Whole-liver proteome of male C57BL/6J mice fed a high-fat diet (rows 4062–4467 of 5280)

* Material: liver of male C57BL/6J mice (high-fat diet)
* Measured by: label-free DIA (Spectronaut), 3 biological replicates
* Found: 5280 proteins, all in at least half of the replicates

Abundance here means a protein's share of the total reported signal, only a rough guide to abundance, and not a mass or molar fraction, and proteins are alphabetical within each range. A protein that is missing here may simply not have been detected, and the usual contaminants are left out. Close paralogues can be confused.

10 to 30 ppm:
symbol	protein id	protein
Aasdhppt	Q9CQF6	L-aminoadipate-semialdehyde dehydrogenase-phosphopantetheinyl transferase
Abraxas2	Q3TCJ1	BRISC complex subunit Abraxas 2
Acot3	Q9QYR7	Acyl-coenzyme A thioesterase 3
Adam10	O35598	Disintegrin and metalloproteinase domain-containing protein 10
Adcy9	P51830	Adenylate cyclase type 9
Alg12	Q8VDB2	Dol-P-Man:Man(7)GlcNAc(2)-PP-Dol alpha-1,6-mannosyltransferase
Alg3	Q8K2A8	Dol-P-Man:Man(5)GlcNAc(2)-PP-Dol alpha-1,3-mannosyltransferase
Anapc5	Q8BTZ4	Anaphase-promoting complex subunit 5
Anxa1	P10107	Annexin A1
Ap3m1	Q9JKC8	AP-3 complex subunit mu-1
Arfgap2	Q99K28	ADP-ribosylation factor GTPase-activating protein 2
Atg2b	Q80XK6	Autophagy-related protein 2 homolog B
Atm	Q62388	Serine-protein kinase ATM
Atp9b	P98195	Probable phospholipid-transporting ATPase IIB
B4galt7	Q8R087	Beta-1,4-galactosyltransferase 7
Bad	Q61337	Bcl2-associated agonist of cell death
Bud31	Q6PGH1	Protein BUD31 homolog
C5	P06684	Complement C5
Casd1	Q7TN73	N-acetylneuraminate (7)9-O-acetyltransferase
Cd38	P56528	ADP-ribosyl cyclase/cyclic ADP-ribose hydrolase 1
Ciapin1	Q8WTY4	Anamorsin
Clec16a	Q80U30	Protein CLEC16A
Cog3	Q8CI04	Conserved oligomeric Golgi complex subunit 3
Cops6	O88545	COP9 signalosome complex subunit 6
Cpn1	Q9JJN5	Carboxypeptidase N catalytic chain
Crygn	Q8VHL5	Gamma-crystallin N
Ctps1	P70698	CTP synthase 1
Cwc22	Q8C5N3	Pre-mRNA-splicing factor CWC22 homolog
Cyp4a12a	Q91WL5	Cytochrome P450 4A12A
Cyp4f17	G3UW78	Cytochrome P450, family 4, subfamily f, polypeptide 17
Ddx27	Q921N6	Probable ATP-dependent RNA helicase DDX27
Dhx57	Q6P5D3	Putative ATP-dependent RNA helicase DHX57
Dis3l2	Q8CI75	DIS3-like exonuclease 2
Dnaaf9	Q7TT23	Dynein axonemal assembly factor 9
Dnajc8	Q6NZB0	DnaJ homolog subfamily C member 8
Dock7	Q8R1A4	Dedicator of cytokinesis protein 7
Dtnb	O70585	Dystrobrevin beta
Eef2k	O08796	Eukaryotic elongation factor 2 kinase
Elp4	Q9ER73	Elongator complex protein 4
Emc7	Q9EP72	Endoplasmic reticulum membrane protein complex subunit 7
F12	Q80YC5	Coagulation factor XII
Fig4	Q91WF7	Polyphosphoinositide phosphatase
Fmc1	Q9CR13	Protein FMC1 homolog
Fmo4	Q8VHG0	Dimethylaniline monooxygenase [N-oxide-forming] 4
Fn3krp	Q8K274	Ketosamine-3-kinase
Fpgs	P48760	Folylpolyglutamate synthase, mitochondrial
Galnt2	Q6PB93	Polypeptide N-acetylgalactosaminyltransferase 2
Gm14444	A2ARW3	Predicted gene 14444
Gpr108	Q91WD0	Protein GPR108
Hbq1b	Q3U0A6	GLOBIN domain-containing protein
Hbs1l	Q69ZS7	HBS1-like protein
Hook1	Q8BIL5	Protein Hook homolog 1
Hspa13	Q8BM72	Heat shock 70 kDa protein 13
Ibtk	Q6ZPR6	Inhibitor of Bruton tyrosine kinase
Ighv1-31	A0A075B5V1	Ig-like domain-containing protein
Impact	O55091	Protein IMPACT
Kif2a	P28740	Kinesin-like protein KIF2A
Lamtor3	O88653	Ragulator complex protein LAMTOR3
Ldlr	P35951	Low-density lipoprotein receptor
Lgals3	P16110	Galectin-3
Lims1	Q99JW4	LIM and senescent cell antigen-like-containing domain protein 1
Macroh2a2	Q8CCK0	Core histone macro-H2A.2
Map3k4	O08648	Mitogen-activated protein kinase kinase kinase 4
Mapre3	Q6PER3	Microtubule-associated protein RP/EB family member 3
Mcm5	P49718	DNA replication licensing factor MCM5
Mcts1	Q9DB27	Malignant T-cell-amplified sequence 1
Med14	A2ABV5	Mediator of RNA polymerase II transcription subunit 14
Met	P16056	Hepatocyte growth factor receptor
Mical3	Q8CJ19	[F-actin]-monooxygenase MICAL3
Mlst8	Q9DCJ1	Target of rapamycin complex subunit LST8
Mms19	Q9D071	MMS19 nucleotide excision repair protein homolog
Mrpl21	Q9D1N9	Large ribosomal subunit protein bL21m
Mtg1	Q8R2R6	Mitochondrial ribosome-associated GTPase 1
Mup2	P11589	Major urinary protein 2
Nagk	Q9QZ08	N-acetyl-D-glucosamine kinase
Ndufb10	Q9DCS9	NADH dehydrogenase [ubiquinone] 1 beta subcomplex subunit 10
Nek9	Q8K1R7	Serine/threonine-protein kinase Nek9
Nhlrc3	Q8CCH2	NHL repeat-containing protein 3
Nid2	O88322	Nidogen-2
Nkiras2	Q9CR56	NF-kappa-B inhibitor-interacting Ras-like protein 2
Noc3l	Q8VI84	Nucleolar complex protein 3 homolog
Nsun6	Q7TS68	tRNA (cytosine(72)-C(5))-methyltransferase NSUN6
Nthl1	O35980	Endonuclease III-like protein 1
Nufip2	Q5F2E7	FMR1-interacting protein NUFIP2
Numa1	E9Q7G0	Nuclear mitotic apparatus protein 1
Nup160	Q9Z0W3	Nuclear pore complex protein Nup160
Nup50	Q9JIH2	Nuclear pore complex protein Nup50
Oas3	Q8VI93	2'-5'-oligoadenylate synthase 3
Ogfr	Q99PG2	Opioid growth factor receptor
Pcif1	P59114	mRNA (2'-O-methyladenosine-N(6)-)-methyltransferase
Peak1	Q69Z38	Inactive tyrosine-protein kinase PEAK1
Pecam1	Q08481	Platelet endothelial cell adhesion molecule
Pelo	Q80X73	Protein pelota homolog
Pglyrp2	Q8VCS0	N-acetylmuramoyl-L-alanine amidase
Pkn1	P70268	Serine/threonine-protein kinase N1
Pnliprp1	Q5BKQ4	Inactive pancreatic lipase-related protein 1
Ppp1r12a	Q9DBR7	Protein phosphatase 1 regulatory subunit 12A
Ppp2r2d	Q925E7	Serine/threonine-protein phosphatase 2A 55 kDa regulatory subunit B delta isoform
Ppp4c	P97470	Serine/threonine-protein phosphatase 4 catalytic subunit
Prkci	Q62074	Protein kinase C iota type
Prrc2a	Q7TSC1	Protein PRRC2A
Prrc2c	Q3TLH4	Protein PRRC2C
Psmb9	P28076	Proteasome subunit beta type-9
Psmd10	Q9Z2X2	26S proteasome non-ATPase regulatory subunit 10
Psme3	P61290	Proteasome activator complex subunit 3
Psmf1	Q8BHL8	Proteasome inhibitor PI31 subunit
Ptcd2	Q8R3K3	Pentatricopeptide repeat-containing protein 2, mitochondrial
Ptgis	O35074	Prostacyclin synthase
Rad21	Q61550	Double-strand-break repair protein rad21 homolog
Rasa1	E9PYG6	RAS p21 protein activator 1
Repin1	Q5U4E2	DNA-binding protein REPIN1
Ric1	Q69ZJ7	Guanine nucleotide exchange factor subunit RIC1
Rmc1	Q8VC42	Regulator of MON1-CCZ1 complex
Rnaset2a/Rnaset2b	C0HKG5	Ribonuclease T2-A
Rnf2	Q9CQJ4	E3 ubiquitin-protein ligase RING2
Rps6ka1	P18653	Ribosomal protein S6 kinase alpha-1
RtcA	Q9D7H3	RNA 3'-terminal phosphate cyclase
Rufy1	Q8BIJ7	RUN and FYVE domain-containing protein 1
Sdhd	Q9CXV1	Succinate dehydrogenase [ubiquinone] cytochrome b small subunit, mitochondrial
Sdr42e1	Q9D665	Short-chain dehydrogenase/reductase family 42E member 1
Serpina7	P61939	Thyroxine-binding globulin
Sf3b6	P59708	Splicing factor 3B subunit 6
Sgpp1	Q9JI99	Sphingosine-1-phosphate phosphatase 1
Slc25a46	Q9CQS4	Mitochondrial outer membrane protein SLC25A46
Slc29a1	Q9JIM1	Equilibrative nucleoside transporter 1
Slc33a1	Q99J27	Acetyl-coenzyme A transporter 1
Slc39a7	Q31125	Zinc transporter SLC39A7
Slc4a1ap	E9PX68	FHA domain-containing protein
Slc66a2	Q80XM9	Solute carrier family 66 member 2
Spart	Q8R1X6	Spartin
Stim2	P83093	Stromal interaction molecule 2
Stxbp2	Q64324	Syntaxin-binding protein 2
Supt16h	Q920B9	FACT complex subunit SPT16
Tapt1	Q4VBD2	Transmembrane anterior posterior transformation protein 1
Tars3	Q8BLY2	Threonine--tRNA ligase 2, cytoplasmic
Tasor	Q69ZR9	Protein TASOR
Tasor2	Q5DTT3	Protein TASOR 2
Thada	A8C756	tRNA (32-2'-O)-methyltransferase regulator THADA
Thoc2	B1AZI6	THO complex subunit 2
Tiprl	Q8BH58	TIP41-like protein
Tmed2	Q9R0Q3	Transmembrane emp24 domain-containing protein 2
Tmem102	Q3UPR7	Transmembrane protein 102
Tmem59	Q9QY73	Transmembrane protein 59
Tpk1	Q9R0M5	Thiamine pyrophosphokinase 1
Trim2	Q9ESN6	Tripartite motif-containing protein 2
Trio	Q0KL02	Triple functional domain protein
Tsc2	Q61037	Tuberin
Ttc39b	Q8BYY4	Tetratricopeptide repeat protein 39B
Ttc9c	Q810A3	Tetratricopeptide repeat protein 9C
Ttf2	Q5NC05	Transcription termination factor 2
Txnrd1	Q9JMH6	Thioredoxin reductase 1, cytoplasmic
Uba3	Q8C878	NEDD8-activating enzyme E1 catalytic subunit
Ubn2	Q80WC1	Ubinuclein-2
Ulk3	Q3U3Q1	Serine/threonine-protein kinase ULK3
Upp2	Q8CGR7	Uridine phosphorylase 2
Uqcc5	Q8C1Q6	Ubiquinol-cytochrome c reductase complex assembly factor 5
Use1	Q9CQ56	Vesicle transport protein USE1
Uxs1	Q91XL3	UDP-glucuronic acid decarboxylase 1
Vezf1	Q5SXC4	Isoform of Q5SXC4, Protein Vezf1
Vps33a	Q9D2N9	Vacuolar protein sorting-associated protein 33A
Vrk3	Q8K3G5	Serine/threonine-protein kinase VRK3
Wdfy3	Q6VNB8	WD repeat and FYVE domain-containing protein 3
Wdr13	Q91V09	WD repeat-containing protein 13
Wdr5	P61965	WD repeat-containing protein 5
Xaf1	Q5NBU8	XIAP-associated factor 1
Xpo6	Q924Z6	Exportin-6
Ythdf2	Q91YT7	YTH domain-containing family protein 2
Zfhx3	Q61329	Zinc finger homeobox protein 3
Zfp869	Q9DC47	Zinc finger protein 869
Zfpm1	O35615	Zinc finger protein ZFPM1
Znf592	Q8BHZ4	Zinc finger protein 592

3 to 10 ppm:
symbol	accession	name
Abhd4	Q8VD66	(Lyso)-N-acylphosphatidylethanolamine lipase
Adck2	Q6NSR3	Uncharacterized aarF domain-containing protein kinase 2
Adprh	P54923	ADP-ribosylhydrolase ARH1
Ahnak	E9Q616	PDZ domain-containing protein
Akap10	O88845	A-kinase anchor protein 10, mitochondrial
Alg14	Q9D081	UDP-N-acetylglucosamine transferase subunit ALG14
Anapc1	P53995	Anaphase-promoting complex subunit 1
Anapc2	Q8BZQ7	Anaphase-promoting complex subunit 2
Ang	P21570	Angiogenin
Ankrd44	B2RXR6	Serine/threonine-protein phosphatase 6 regulatory ankyrin repeat subunit B
Ano10	Q8BH79	Anoctamin-10
Apoc2	Q05020	Apolipoprotein C-II
Arel1	Q8CHG5	Apoptosis-resistant E3 ubiquitin protein ligase 1
Arhgap18	Q8K0Q5	Rho GTPase-activating protein 18
Arhgap42	B2RQE8	Rho GTPase-activating protein 42
Arl5b	Q9D4P0	ADP-ribosylation factor-like protein 5B
Armc10	Q9D0L7	Armadillo repeat-containing protein 10
Atg2a	Q6P4T0	Autophagy-related protein 2 homolog A
Atg9a	Q68FE2	Autophagy-related protein 9A
Atxn10	P28658	Ataxin-10
Bag5	Q8CI32	BAG family molecular chaperone regulator 5
Bcas2	Q9D287	Pre-mRNA-splicing factor SPF27
Bpgm	P15327	Bisphosphoglycerate mutase
Bysl	O54825	Bystin
Ccdc124	Q9D8X2	Coiled-coil domain-containing protein 124
Ccdc6	D3YZP9	Coiled-coil domain-containing protein 6
Ccdc9	Q8VC31	Coiled-coil domain-containing protein 9
Ccz1	Q8C1Y8	Vacuolar fusion protein CCZ1 homolog
Cdan1	Q8CC12	Codanin-1
Cdk12	Q14AX6	Cyclin-dependent kinase 12
Cdk4	P30285	Cyclin-dependent kinase 4
Ces1c	P23953	Carboxylesterase 1C
Chordc1	Q9D1P4	Cysteine and histidine-rich domain-containing protein 1
Chsy3	Q5DTK1	Chondroitin sulfate synthase 3
Clasp1	A0A087WNW8	Isoform of Q80TV8, CLIP-associating protein 1
Cmip	Q9D486	C-Maf-inducing protein
Cnnm3	Q32NY4	Metal transporter CNNM3
Cog1	Q9Z160	Conserved oligomeric Golgi complex subunit 1
Cotl1	Q9CQI6	Coactosin-like protein
Cpsf7	Q8BTV2	Cleavage and polyadenylation specificity factor subunit 7
Ctsa	P16675	Lysosomal protective protein
Ctsl	P06797	Procathepsin L
Cyp2a22	B2RXZ2	Cyp2a22 protein
Cyria	Q8BHZ0	CYFIP-related Rac1 interactor A
Ddah2	Q99LD8	Putative hydrolase DDAH2
Ddx60	E9PZQ1	DExD/H box helicase 60
Dguok	Q9QX60	Deoxyguanosine kinase, mitochondrial
Dicer1	Q8R418	Endoribonuclease Dicer
Dis3	Q9CSH3	Exosome complex exonuclease RRP44
Dmac1	Q9CQ00	Distal membrane-arm assembly complex protein 1
Dmxl2	Q8BPN8	DmX-like protein 2
Dock4	P59764	Dedicator of cytokinesis protein 4
Dopey1	H7BWZ9	Isoform of Q8BL99, Protein dopey-1
Dut	Q9CQ43	Deoxyuridine 5'-triphosphate nucleotidohydrolase
Ebna1bp2	Q9D903	Probable rRNA-processing protein EBP2
Ece1	Q4PZA2	Endothelin-converting enzyme 1
Eif2d	Q61211	Eukaryotic translation initiation factor 2D
Eml1	Q05BC3	Echinoderm microtubule-associated protein-like 1
Engase	Q8BX80	Cytosolic endo-beta-N-acetylglucosaminidase
Entpd6	Q3U0P5	Ectonucleoside triphosphate diphosphohydrolase 6
Eny2	Q9JIX0	Transcription and mRNA export factor ENY2
Eogt	Q8BYW9	EGF domain-specific O-linked N-acetylglucosamine transferase
Ep400	Q8CHI8	E1A-binding protein p400
Epb4.1l1	E9PV14	Isoform of Q9Z2H5, Band 4.1-like protein 1
Erlin2	Q8BFZ9	Erlin-2
Esf1	Q3V1V3	ESF1 homolog
Etv6	P97360	Transcription factor ETV6
Fam20a	Q8CID3	Pseudokinase FAM20A
Fastkd5	Q7TMV3	FAST kinase domain-containing protein 5, mitochondrial
Fmo2	Q8K2I3	Dimethylaniline monooxygenase [N-oxide-forming] 2
Fxr1	Q61584	RNA-binding protein FXR1
Gbp2b	A4UUI2	Isoform of Q01514, Guanylate binding protein 1
Gbp9	Q8BTS3	GB1/RHD3-type G domain-containing protein
Gimap1	P70224	GTPase IMAP family member 1
Glce	Q9EPS3	D-glucuronyl C5-epimerase
Gltpd2	Q8K0R6	Glycolipid transfer protein domain-containing protein 2
Gnaq	P21279	Guanine nucleotide-binding protein G(q) subunit alpha
Golt1b	Q9CR60	Vesicle transport protein GOT1B
Gopc	Q8BH60	Golgi-associated PDZ and coiled-coil motif-containing protein
Grn	P28798	Progranulin
Gsn	P13020	Gelsolin
Gtf2f1	Q3THK3	General transcription factor IIF subunit 1
Gtpbp4	Q99ME9	GTP-binding protein 4
Heatr6	Q6P1G0	HEAT repeat-containing protein 6
Hip1	Q8VD75	Huntingtin-interacting protein 1
Hmox1	P14901	Heme oxygenase 1
Hook3	Q8BUK6	Protein Hook homolog 3
Hs2st1	Q8R3H7	Heparan sulfate 2-O-sulfotransferase 1
Hycc1	Q6P9N1	Hyccin
Icmt	Q9EQK7	Protein-S-isoprenylcysteine O-methyltransferase
Ifi30	Q9ESY9	Gamma-interferon-inducible lysosomal thiol reductase
Ilkap	Q8R0F6	Integrin-linked kinase-associated serine/threonine phosphatase 2C
Inf2	Q0GNC1	Inverted formin-2
Inppl1	Q6P549	Phosphatidylinositol 3,4,5-trisphosphate 5-phosphatase 2
Ip6k1	Q6PD10	Inositol hexakisphosphate kinase 1
Itch	Q8C863	E3 ubiquitin-protein ligase Itchy
Itga2b	Q9QUM0	Integrin alpha-IIb
Itga9	B8JK39	Integrin alpha-9
Itih1	Q61702	Inter-alpha-trypsin inhibitor heavy chain H1
Itprid2	Q922B9	Protein ITPRID2
Jagn1	Q5XKN4	Protein jagunal homolog 1
Kctd12	Q6WVG3	BTB/POZ domain-containing protein KCTD12
Khdrbs3	Q9R226	KH domain-containing, RNA-binding, signal transduction-associated protein 3
Klkb1	P26262	Plasma kallikrein
Larp1b	F6U5V1	HTH La-type RNA-binding domain-containing protein
Lrrc41	Q8K1C9	Leucine-rich repeat-containing protein 41
M6pr	P24668	Cation-dependent mannose-6-phosphate receptor
Magi1	Q6RHR9	Membrane-associated guanylate kinase, WW and PDZ domain-containing protein 1
Maip1	Q8BHE8	m-AAA protease-interacting protein 1, mitochondrial
Map3k20	Q9ESL4	Mitogen-activated protein kinase kinase kinase 20
Masp2	Q91WP0	Mannan-binding lectin serine protease 2
Mb21d2	Q8C525	Nucleotidyltransferase MB21D2
Mbl1	P39039	Mannose-binding protein A
Med1	Q925J9	Mediator of RNA polymerase II transcription subunit 1
Med16	Q6PGF3	Mediator of RNA polymerase II transcription subunit 16
Mgst3	Q9CPU4	Glutathione S-transferase 3, mitochondrial
Mlkl	Q9D2Y4	Mixed lineage kinase domain-like protein
Mmp19	Q9JHI0	Matrix metalloproteinase-19
Mon1a	Q6PDG8	Vacuolar fusion protein MON1 homolog A
Mrpl13	Q9D1P0	Large ribosomal subunit protein uL13m
Mrpl22	Q8BU88	Large ribosomal subunit protein uL22m
Mrpl28	Q9D1B9	Large ribosomal subunit protein bL28m
Mrpl39	Q9JKF7	Large ribosomal subunit protein mL39
Mrpl43	Q5RL20	Isoform of Q99N89, 39S ribosomal protein L43, mitochondrial
Mrpl44	Q9CY73	Large ribosomal subunit protein mL44
Mrpl55	Q9CZ83	Large ribosomal subunit protein mL55
Msh6	P54276	DNA mismatch repair protein Msh6
Mt-Cyb	P00158	Cytochrome b
Mtmr3	Q8K296	Phosphatidylinositol-3,5-bisphosphate 3-phosphatase MTMR3
Mtmr9	Q9Z2D0	Myotubularin-related protein 9
Myd88	P22366	Myeloid differentiation primary response protein MyD88
Nars2	Q8BGV0	Asparaginyl-tRNA synthetase
Ncoa4	Q5U4H9	Nuclear receptor coactivator 4
Nectin2	P32507	Nectin-2
Nf1	Q04690	Neurofibromin
Nip7	Q9CXK8	60S ribosome subunit biogenesis protein NIP7 homolog
Nktr	P30415	NK-tumor recognition protein
Noc4l	Q8BHY2	Nucleolar complex protein 4 homolog
Notch2	O35516	Neurogenic locus notch homolog protein 2
Nphp3	Q7TNH6	Nephrocystin-3
Nudt4	Q8R2U6	Diphosphoinositol polyphosphate phosphohydrolase 2
Nup35	Q8R4R6	Nucleoporin NUP35
Nvl	Q9DBY8	Nuclear valosin-containing protein-like
Optn	Q8K3K8	Optineurin
Orm1	Q60590	Alpha-1-acid glycoprotein 1
Osbpl2	Q8BX94	Oxysterol-binding protein-related protein 2
Osgep	E9QMF4	Isoform of Q8BWU5, Probable tRNA N6-adenosine threonylcarbamoyltransferase
Ovca2	Q9D7E3	Esterase OVCA2
Oxnad1	Q8VE38	Oxidoreductase NAD-binding domain-containing protein 1
Paox	Q8C0L6	Peroxisomal N(1)-acetyl-spermine/spermidine oxidase
Parg	O88622	Poly(ADP-ribose) glycohydrolase
Paxbp1	P58501	PAX3- and PAX7-binding protein 1
Pcid2	Q8BFV2	PCI domain-containing protein 2
Pgpep1	Q9ESW8	Pyroglutamyl-peptidase 1
Phf5a	P83870	PHD finger-like domain-containing protein 5A
Phldb2	Q8K1N2	Pleckstrin homology-like domain family B member 2
Pigt	Q8BXQ2	GPI-anchor transamidase component PIGT
Pik3ca	P42337	Phosphatidylinositol 4,5-bisphosphate 3-kinase catalytic subunit alpha isoform
Plcb3	P51432	1-phosphatidylinositol 4,5-bisphosphate phosphodiesterase beta-3
Pld3	O35405	5'-3' exonuclease PLD3
Plekha5	E9Q6H8	Pleckstrin homology domain-containing, family A member 5
Plxnc1	Q9QZC2	Plexin-C1
Pnpla7	A2AJ88	Patatin-like phospholipase domain-containing protein 7
Polr2e	Q80UW8	DNA-directed RNA polymerases I, II, and III subunit RPABC1
Ppat	Q8CIH9	Amidophosphoribosyltransferase
Ppp1r21	Q3TDD9	Protein phosphatase 1 regulatory subunit 21
Prmt5	Q8CIG8	Protein arginine N-methyltransferase 5
Prrc2b	Q7TPM1	Protein PRRC2B
Psd3	Q2PFD7	PH and SEC7 domain-containing protein 3
Ptdss1	Q99LH2	Phosphatidylserine synthase 1
Ptpmt1	Q66GT5	Phosphatidylglycerophosphatase and protein-tyrosine phosphatase 1
Ptprf	A2A8L5	Receptor-type tyrosine-protein phosphatase F
Rab24	P35290	Ras-related protein Rab-24
Rala	P63321	Ras-related protein Ral-A
Rbm10	Q99KG3	RNA-binding protein 10
Rbm27	Q5SFM8	RNA-binding protein 27
Rbpms	Q9WVB0	RNA-binding protein with multiple splicing
Rfc5	Q9D0F6	Replication factor C subunit 5
Rnf135	Q9CWS1	E3 ubiquitin-protein ligase RNF135
Rnf169	E9Q7F2	E3 ubiquitin-protein ligase RNF169
Rngtt	O55236	mRNA-capping enzyme
Rpe	Q8VEE0	Ribulose-phosphate 3-epimerase
Rsl1d1	Q8BVY0	Ribosomal L1 domain-containing protein 1
Safb2	Q80YR5	Scaffold attachment factor B2
Septin4	P28661	Septin-4
Sergef	Q80YD6	Secretion-regulating guanine nucleotide exchange factor
Serhl	Q9EPB5	Serine hydrolase-like protein
Shroom1	Q5SX79	Protein Shroom1
Slc22a1	O08966	Solute carrier family 22 member 1
Slc23a1	Q9Z2J0	Solute carrier family 23 member 1
Slc25a17	O70579	Peroxisomal membrane protein PMP34
Slc47a1	Q8K0H1	Multidrug and toxin extrusion protein 1
Smap2	Q7TN29	Stromal membrane-associated protein 2
Smc3	Q9CW03	Structural maintenance of chromosomes protein 3
Smdt1	Q9DB10	Essential MCU regulator, mitochondrial
Snrpa	Q62189	U1 small nuclear ribonucleoprotein A
Snx19	Q6P4T1	Sorting nexin-19
Snx6	Q6P8X1	Sorting nexin-6
Sorbs3	Q9R1Z8	Vinexin
Srebf1	Q9WTN3	Sterol regulatory element-binding protein 1
Srebf2	Q3U1N2	Sterol regulatory element-binding protein 2
Srpk2	O54781	SRSF protein kinase 2
Srsf10	Q9R0U0	Serine/arginine-rich splicing factor 10
Stag1	Q9D3E6	Cohesin subunit SA-1
Surf1	P09925	Surfeit locus protein 1
TCAIM	Q66JZ4	T-cell activation inhibitor, mitochondrial
Tcea1	P10711	Transcription elongation factor A protein 1
Telo2	Q9DC40	Telomere length regulation protein TEL2 homolog
Tgfbrap1	Q3UR70	Transforming growth factor-beta receptor-associated protein 1
Tigar	Q8BZA9	Fructose-2,6-bisphosphatase TIGAR
Tmem131	O70472	Transmembrane protein 131
Tmem161a	Q8VCA6	Transmembrane protein 161A
Tmem201	A2A8U2	Transmembrane protein 201
Tmem53	Q9D0Z3	Transmembrane protein 53
Tns3	Q5SSZ5	Tensin-3
Trim14	Q8BVW3	Tripartite motif-containing protein 14
Trit1	Q80UN9	tRNA dimethylallyltransferase
Tsc1	Q9EP53	Hamartin
Tsku	Q8CBR6	Tsukushi
Ttc17	E9PVB5	Tetratricopeptide repeat protein 17
Ubac1	Q8VDI7	Ubiquitin-associated domain-containing protein 1
Upf2	A2AT37	Regulator of nonsense transcripts 2
Usp45	Q8K387	Ubiquitin carboxyl-terminal hydrolase 45
Vps26b	Q8C0E2	Vacuolar protein sorting-associated protein 26B
Vps39	Q8R5L3	Vam6/Vps39-like protein
Wdr6	Q99ME2	tRNA (34-2'-O)-methyltransferase regulator WDR6
Wdr73	Q9CWR1	Integrator complex assembly factor WDR73
Wdr76	A6PWY4	WD repeat-containing protein 76
Xylt2	Q9EPL0	Xylosyltransferase 2
Zbtb33	Q8BN78	Transcriptional regulator Kaiso
Zmynd8	A2A483	Isoform of A2A484, Protein Zmynd8
Znf281	Q99LI5	Zinc finger protein 281
Znf319	Q9ERR8	Zinc finger protein 319
Zscan26	Q5RJ54	Zinc finger and SCAN domain-containing protein 26
Zswim8	Q3UHH1	Zinc finger SWIM domain-containing protein 8